Cavia porcellus Delta-aminolevulinic acid dehydratase (ALAD) [H0VA29]

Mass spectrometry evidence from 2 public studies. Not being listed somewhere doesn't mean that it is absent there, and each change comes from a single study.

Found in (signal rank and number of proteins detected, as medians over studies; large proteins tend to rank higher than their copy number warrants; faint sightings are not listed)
* cochlea	rank 180 of 1300 (1 study)
* retina	rank 640 of 6600 (1 study)
* choroid	rank 730 of 6700 (1 study)
* sclera	rank 1200 of 6100 (1 study)